Nudix hydrolase domain-containing protein (PA5176) in Pseudomonas aeruginosa

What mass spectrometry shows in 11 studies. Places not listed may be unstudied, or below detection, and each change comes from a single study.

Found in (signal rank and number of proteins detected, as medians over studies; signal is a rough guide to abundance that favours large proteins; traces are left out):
- cultured cells (Pseudomonas aeruginosa with Pseudomonas phage phiKZ)	no. 890 of 3000 (2 studies, 560 to 1200)
- cultured cells	no. 1200 of 2800 (9 studies, middle half 1000 to 1500)
- cultured cells (Pseudomonas aeruginosa with Pseudomonas phage WCHPA-P1)	no. 2100 of 3400 (1 study)
- intracellular in epithelial cells (Pseudomonas aeruginosa with Homo sapiens)	no. 2500 of 4200 (1 study)

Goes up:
- hydrogen peroxide (2 h) vs untreated 2 h control [Pseudomonas aeruginosa clinical isolate LESB58 grown in cation-adjusted Mueller-Hinton broth]: 2.2-fold (n=4)

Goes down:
- carbenicillin (4 h) vs untreated 4 h control [Pseudomonas aeruginosa clinical isolate LESB58 grown in cation-adjusted Mueller-Hinton broth]: 1.7-fold (n=4)